== Mus musculus Spats2 Spermatogenesis-associated serine-rich protein 2 ==

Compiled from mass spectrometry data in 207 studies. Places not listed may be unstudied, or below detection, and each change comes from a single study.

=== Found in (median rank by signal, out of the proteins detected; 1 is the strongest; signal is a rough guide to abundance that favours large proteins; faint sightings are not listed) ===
  E0771 cells	rank 810 of 6000 (1 study)
  mini-oocytes	rank 1000 of 6000 (1 study)
  posterior presomitic mesoderm	rank 1400 of 7400 (1 study)
  anterior presomitic mesoderm	rank 1500 of 7500 (1 study)
  head	rank 1300 of 5800 (1 study)
  cardiac endothelial cells	rank 840 of 2100 (1 study)
  embryo head	rank 1600 of 7400 (1 study)
  embryo	rank 1400 of 5400 (2 studies, 1200 to 1500)
  somites	rank 1600 of 7500 (1 study)
  late 1-cell embryo	rank 1400 of 5200 (2 studies, 1300 to 1600)
  B16-F10 cells	rank 1700 of 7400 (1 study)
  MH22a cells	rank 1600 of 6300 (1 study)
  lung fibroblasts	rank 1700 of 7100 (1 study)
  spermatogonia	rank 1600 of 5900 (2 studies, 1300 to 2000)
  spermatocytes	rank 1800 of 7000 (1 study)
  MEF cells	rank 1500 of 5100 (1 study)
  round spermatids	rank 1700 of 6100 (2 studies, 1300 to 2100)
  MII oocytes	rank 1600 of 5200 (2 studies)
  retinal progenitor cells	rank 1500 of 4700 (1 study)
  ML-1 cells	rank 2000 of 7000 (1 study)
  IMG microglial cells	rank 2100 of 7700 (2 studies, 1000 to 3100)
  lung tumor	rank 1600 of 4400 (1 study)
  cardiac outflow tract	rank 1900 of 6200 (1 study)
  Neuro-2a cells	rank 2000 of 6900 (3 studies, 1500 to 2300)
  testis	rank 2400 of 7200 (5 studies, 2000 to 4400)
  late 2-cell embryo	rank 2000 of 5200 (2 studies, 1800 to 2200)
  BMA3.1A7 cells	rank 2100 of 5500 (1 study)
  neocortex	rank 2000 of 5100 (1 study)
  liver sinusoidal endothelial cells	rank 2300 of 6500 (1 study)
  full-grown oocytes	rank 1600 of 3200 (2 studies, 1500 to 1800)
  liver endothelial cells	rank 1900 of 4100 (1 study)
  iKras PDAC cells	rank 2200 of 5100 (1 study)
  immortalized bone marrow-derived macrophages	rank 2000 of 4400 (3 studies, 1300 to 2800)
  pluripotent stem cells	rank 2600 of 7000 (1 study)
  MutuDC cells	rank 2500 of 6400 (1 study)
  NCU10K cells	rank 1900 of 3600 (1 study)
  tenocytes	rank 2500 of 6200 (1 study)
  embryonic fibroblasts	rank 2600 of 6400 (19 studies, middle half 2300 to 3000)
  cortical neurons (Mus musculus with West Nile virus)	rank 2300 of 4800 (1 study)
  fibroblasts	rank 2600 of 6400 (2 studies, 1900 to 3300)
  AML12 cells	rank 2500 of 5800 (2 studies, 2300 to 2700)
  neural stem cells	rank 2100 of 4000 (3 studies, 1800 to 2400)
  oocytes	rank 2100 of 3700 (3 studies, 570 to 2100)
  RAW264.7 cells (Mus musculus with Streptococcus suis)	rank 1800 of 2800 (1 study)
  mIMCD-3 cells	rank 2500 of 5100 (2 studies, 2200 to 2800)
  NIH-3T3 cells	rank 2600 of 5300 (6 studies, 2000 to 3300)
  BV-2 cells	rank 2800 of 6200 (3 studies, 2500 to 2900)
  cortical neurons	rank 2600 of 5500 (5 studies, 1600 to 4100)
  immortalized macrophages	rank 2500 of 4900 (1 study)
  pancreatic cancer cells	rank 3100 of 7100 (1 study)
  cancer-associated fibroblasts	rank 2700 of 5500 (1 study)
  podocytes	rank 3200 of 7400 (1 study)
  bEnd.3 cells	rank 2700 of 5300 (2 studies, 2600 to 2800)
  pancreatic cancer organoids	rank 2700 of 5100 (1 study)
  Ba/F3 cells	rank 2700 of 5300 (2 studies, 2700 to 2800)
  primary neurons	rank 3600 of 9200 (1 study)
  dorsal root ganglion	rank 3600 of 8800 (2 studies, 3400 to 3700)
  Hepa 1-6 cells	rank 3000 of 6100 (2 studies)
  kidney medullary cells	rank 2500 of 4200 (1 study)
  J774A.1 cells	rank 3000 of 5900 (1 study)
  retina	rank 3000 of 5900 (6 studies, 1600 to 4200)
  embryonic stem cells	rank 2800 of 5000 (21 studies, middle half 2400 to 3100)
  RAW264.7 cells	rank 3000 of 5700 (2 studies, 2900 to 3100)
  CLU177 cells	rank 2600 of 4100 (1 study)
  gastruloids	rank 2900 of 5000 (1 study)
  muscle stem cells	rank 3400 of 6900 (1 study)
  embryonic cerebral cortex	rank 3200 of 6200 (2 studies, 3000 to 3400)
  C2C12 cells	rank 3200 of 6100 (2 studies, 3000 to 3500)
  ovary	rank 3500 of 6900 (2 studies, 2300 to 4700)
  blastocyst	rank 3000 of 5100 (2 studies, 2900 to 3100)
  lung adenocarcinoma cells	rank 3100 of 5500 (1 study)
  CGR8 cells	rank 3300 of 6000 (1 study)
  neuroblastoma tumor	rank 3900 of 8200 (2 studies, 3600 to 4200)
  spinal cord stem cell cultures	rank 3000 of 4900 (1 study)
  colon epithelial cells	rank 3400 of 6200 (2 studies, 2700 to 4200)
  LLC cells	rank 3200 of 5500 (1 study)
  small cell lung cancer cells	rank 3400 of 5700 (1 study)
  hippocampal neurons	rank 4000 of 8000 (1 study)
  spinal cord neural stem cells	rank 3300 of 5400 (1 study)
  LM3 cells	rank 3500 of 5800 (1 study)
  hepatoma cells	rank 4300 of 8600 (1 study)
  neural retina	rank 3700 of 6200 (2 studies, 3000 to 4500)
  striatum	rank 4400 of 8800 (1 study)
  cerebral cortex	rank 3800 of 6500 (4 studies, 3400 to 4500)
  primary myoblasts	rank 3400 of 5000 (2 studies, 2600 to 4200)
  B16 cells	rank 3600 of 5600 (1 study)
  hippocampus	rank 3700 of 5900 (2 studies, 2600 to 4800)
  brain	rank 4500 of 7700 (6 studies, 3900 to 5400)
  prefrontal cortex	rank 4200 of 6400 (1 study)
  T cells	rank 4300 of 6800 (2 studies, 3700 to 4900)
  thymus	rank 4700 of 7900 (2 studies, 4500 to 4800)
  blood progenitor cells	rank 4800 of 8300 (1 study)
  liver	rank 4600 of 7500 (8 studies, middle half 4000 to 5300)
  lung	rank 4500 of 6600 (5 studies, 3300 to 6800)
  kidney	rank 5100 of 8200 (3 studies, 3800 to 5500)
  cultured microglia	rank 4700 of 7000 (1 study)
  subcutaneous adipose tissue	rank 5700 of 8700 (1 study)
  brown adipose tissue	rank 5400 of 7900 (1 study)
  visceral adipose tissue	rank 5700 of 8700 (1 study)

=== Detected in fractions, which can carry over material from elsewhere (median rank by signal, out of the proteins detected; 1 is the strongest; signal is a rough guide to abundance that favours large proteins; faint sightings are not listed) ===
  embryonic stem cells, mitotic chromosomes	rank 530 of 3100 (1 study)
  pluripotent stem cells, chromatin	rank 1500 of 5600 (1 study)

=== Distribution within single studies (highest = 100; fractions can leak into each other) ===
  MII oocytes 100, late 1-cell embryo 97, late 2-cell embryo 63, blastocyst 45, down to morula 21
  BV-2 cells 100, cultured microglia 21, microglia 3
  dorsal root ganglion 100, paw skin 42, dorsal spinal cord 22, sciatic nerve 19
  fractions of neural stem cells: cytosol 100, whole 57, nucleus 27

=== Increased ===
  mouse CD8 T cells activated and expanded in culture for 8 days | Dot1l knockout vs wild type | 3.8-fold (n=4)
  CD8+ T cells from wild-type mice | CD3/CD28 stimulation for 48 h vs not stimulated, Foxk1 knockout | 3-fold (n=4)
  mouse embryonic stem cells (E14TG2a) differentiated towards epiblast-like cells | 72 h of epiblast-like cell induction vs untreated | 1.6-fold (n=4)
  epiblast-like cells differentiated for 48 h from mouse J1 embryonic stem cells vs naive mouse J1 embryonic stem cells cultured in 2i/LIF | epiblast-like cells (48 h differentiation) vs naive embryonic stem cells, both wild type | 1.6-fold (n=3)
  mouse embryonic stem cell-derived gastruloids | 48 h vs 0 h | 1.5-fold (n=3)
  mouse embryonic stem cell-derived gastruloids | 120 h vs 0 h | 1.6-fold (n=3)
  mouse embryonic stem cell-derived gastruloids | 96 h vs 0 h | 1.6-fold (n=3)
  immortalized adult-derived mouse microglial (IMG) cells | LPS (24 h) vs untreated, in Kdm5b knockout cells | 1.5-fold (n=3)
  cultured mouse keratinocytes co-cultured with dermal fibroblasts | Foxn1 overexpression vs GFP control, both in normoxia | 2.4-fold
  cultured mouse keratinocytes co-cultured with dermal fibroblasts | Foxn1 overexpression vs GFP control, both in hypoxia | 3.9-fold
  livers of adult female mice after 24 h fasting | hepatocyte Tsc1 knockout vs wild type | 1.5-fold (n=4)
  livers of adult female mice after 24 h fasting | hepatocyte Tsc1 knockout with RagA GTP vs wild type | 2.1-fold (n=4)
  liver of mice | advanced NASH (fibrotic) vs normal | 1.9-fold (n=8)
  liver of aged male C57BL/6J mice | polypharmacy vs untreated control | 1.6-fold (n=8)
  cytoplasmic fraction of livers from 3-month-old C57BL/6 mice | hepatocyte-specific Atg7 knockout vs control | 4.6-fold
  cytoplasmic fraction of livers from 3-month-old C57BL/6 mice | hepatocyte Atg7 knockout with p62 S351A vs control | 3.4-fold
  oocyte-like cells (mini-oocytes) induced in culture from mouse embryonic stem cells vs fully grown oocytes collected from ovaries of mice | 4F mini-oocytes (day 21) vs in vivo fully grown oocytes | 2.9-fold (n=3)
  murine T cells | hypoxia vs normoxia, wild type | 1.6-fold (n=4)

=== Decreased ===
  mouse oocytes and preimplantation embryos | 8-cell embryo vs 4-cell embryo | 1.7-fold (n=3)
  mouse Ba/F3 cells expressing FLT3-ITD with the insertion in the juxtamembrane domain | quizartinib (24 h) vs untreated | 1.9-fold (n=4)
  in vitro activated cytotoxic T lymphocytes from mouse, maintained in IL-2 | Usp30 knockout vs wild type, IL-2 maintained | 2.5-fold (n=4)
  in vitro activated cytotoxic T lymphocytes from mouse, maintained in IL-2 | Usp30 knockout vs wild type, both restimulated with anti-CD3 for 4.5 h | 3.4-fold (n=4)
  in vitro activated cytotoxic T lymphocytes from mouse, maintained in IL-2 | Usp30 knockout vs wild type, both restimulated with anti-CD3 for 4.5 h plus cycloheximide | 2.9-fold (n=4)
  mouse embryonic fibroblasts and early iPSC colonies during reprogramming with Yamanaka factors | CYLD-deficient vs wild-type, day 3 of reprogramming | 1.6-fold (n=3)
  mouse embryonic fibroblasts and early iPSC colonies during reprogramming with Yamanaka factors | CYLD-deficient vs wild-type, day 4 of reprogramming | 1.6-fold (n=3)
  immortalized mouse embryonic fibroblasts | Clpp knockout vs control, both with non-targeting siRNA | 1.5-fold (n=3)
  immortalized mouse embryonic fibroblasts | Lonp1 siRNA knockdown (48 h) vs non-targeting siRNA | 1.6-fold (n=3)
  immortalized mouse embryonic fibroblasts | Clpp knockout plus Lonp1 knockdown vs control | 2.4-fold (n=3)
  mouse E14Tg2a embryonic stem cells | 2iL to serum/LIF for 1 day vs 2iL | 2.1-fold (n=3)
  mouse E14Tg2a embryonic stem cells | CHIR99021 only (PD0325901 withdrawn) for 3 days vs 2iL | 2.3-fold (n=3)
  medium conditioned for 24 h by gonadal white adipose tissue adipocytes from high-fat-diet-fed mice | medium from Atg7 knockout adipocytes vs medium from wild type adipocytes, both on high-fat diet | 2.3-fold (n=4)
  mini-gut organoids grown from mouse Lgr5+ intestinal stem cells in Matrigel | differentiated enterocyte-like state (Wnt inhibition with IWP-2) vs crypt-like state (Wnt stimulation with CHIR99021) | 3.9-fold (n=3)
  mini-gut organoids grown in Matrigel from mouse Lgr5+ intestinal stem cells | differentiated (Wnt inhibition, IWP-2) vs crypt-like (Wnt stimulation, CHIR99021) | 3.9-fold (n=3)
  kidney of C57BL/6J mice | 4 weeks vs 1 week of age | 3.2-fold (n=10)
  Slc33a1 knockout KPK mouse lung cancer cells | Slc33a1 knockout with empty vector vs Slc33a1 cDNA add-back | 1.4-fold (n=3)
  mouse oocytes and preimplantation embryos | late 2-cell embryo vs late 1-cell embryo | 1.6-fold (n=3)
  whole lenses of postnatal day 1 C57BL/6J mice vs whole lenses of embryonic day 15.5 C57BL/6J mice | postnatal day 1 vs embryonic day 15.5, wild type | 1.8-fold (n=3)
  cytoplasmic fraction of livers from 3-month-old C57BL/6 mice | p62 T352A knock-in vs p62 wild type, both with hepatocyte Atg7 knockout | 2.9-fold
  mouse embryonic fibroblast (MEF) cells | osmotic stress (sucrose 450 mosm/L, 24 h) vs control medium, both mock transfected | 2-fold (n=5)
  mouse embryonic fibroblast (MEF) cells | osmotic stress (sucrose 450 mosm/L, 24 h) vs control medium, both Bpgm knockdown | 2.3-fold (n=5)
  mouse NIH-3T3 fibroblasts | valinomycin vs vehicle | 430-fold (n=3)
  oocytes isolated from mouse ovaries | postnatal day 15 vs day 10 | 1.6-fold (n=6)
  primary hepatocytes isolated from liver of adult male C57BL/6NTac mice and 2D-cultured vs liver of adult male C57BL/6NTac mice | 24 h 2D culture of primary hepatocytes vs whole liver | quantified only in Liver (n=8)
  sorted male germ cells from mouse testis | zygotene vs leptotene spermatocytes | 1.6-fold (n=3)

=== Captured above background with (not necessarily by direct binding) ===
  streptavidin pull-downs from L3-L5 dorsal root ganglia of adult mice fed biotin water | Advillin-Cre TurboID vs Cre-negative control, both given biotin water | 5.2-fold (n=8)
  nuclear extracts of mouse embryonic stem cells incubated with beads | Klf2 pull-down vs control pull-down | 2.8-fold (n=2, technical repeats)
  mitotic lysate pellet of metaphase-arrested mouse E14Tg2a embryonic stem cells | flow-sorted mitotic chromosomes vs mitotic lysate pellet | 4.6-fold (n=3)
  anti-FLAG pull-downs from Eif4a2-knockout mouse embryonic stem cells | FLAG-Eif4a2 isoform 1 pull-down vs empty FLAG vector | quantified only in Eif4a2 iso1 (n=3)
  anti-FLAG pull-downs from Eif4a2-knockout mouse embryonic stem cells | FLAG-Eif4a2 PTC pull-down vs empty FLAG vector | quantified only in Eif4a2 PTC (n=3)
  streptavidin pull-downs with biotinylated RNA oligonucleotides from lysate of mouse NSC-34 cells | Biotin-pd7SK pull-down vs scrambled Biotin-scr control | 42-fold (n=3)

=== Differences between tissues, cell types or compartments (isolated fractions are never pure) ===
  Mus musculus | dorsal spinal cord vs dorsal root ganglia | 4.5-fold lower (n=6)
  mouse neural stem cells | nucleus vs whole cell input | 2.1-fold lower (n=4)
  mouse neural stem cells | nucleus vs cytosol | 3.7-fold lower (n=4)
  Mus musculus | outer nuclear layer vs photoreceptor segments, in control mice | 1.5-fold lower (n=6)

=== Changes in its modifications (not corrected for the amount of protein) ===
  S123 phosphorylation (Q8K1N4): mouse 3T3-L1 adipocytes differentiated in culture | chronic insulin vs untreated, both insulin-stimulated | 2.2-fold higher (n=4)
  S123 phosphorylation (Q8K1N4): mouse 3T3-L1 adipocytes differentiated in culture | chronic insulin vs untreated, both unstimulated | 2-fold higher (n=4)
  S123 phosphorylation (Q8K1N4): mouse 3T3-L1 adipocytes differentiated in culture | TNF vs untreated, both unstimulated | 1.6-fold higher (n=4)
  S432 phosphorylation (Q8K1N4): ULK1/ULK2 double knockout mouse embryonic fibroblasts | HBSS starvation (1 h) vs fed DMEM, in ULK1-re-expressing cells | 1.5-fold lower (n=5)
  S472 phosphorylation (Q8K1N4): mouse Ba/F3 pro-B cells expressing JAK2 | JAK2 V617F vs wild-type JAK2, both untreated | quantified only in WT untreated (n=4)
  S472 phosphorylation (Q8K1N4): mouse Ba/F3 pro-B cells expressing JAK2 | EPO vs untreated, wild-type JAK2 | quantified only in WT untreated (n=4)
  S472 phosphorylation (Q8K1N4): hippocampus of adult male C57BL/6N mice | pilocarpine-induced status epilepticus vs mock treatment, both 4 h after, diazepam given to both | 1.4-fold lower (n=4)
  S472 phosphorylation (Q8K1N4): quiescent primary lung fibroblasts from mice, grown to confluence in culture | 32 °C vs 37 °C, both in 350 mOsm/l medium | 3.3-fold lower (n=2)
  S472 phosphorylation (Q8K1N4): mouse NMuMG mammary epithelial cells stably expressing the indicated construct | Fgfr2 lacking exon 18 overexpression vs GFP | 1.8-fold higher (n=4)
  S472 phosphorylation (Q8K1N4): mouse NMuMG mammary epithelial cells stably expressing the indicated construct | Fgfr2 lacking exon 18 vs full-length Fgfr2 | 1.7-fold higher (n=4)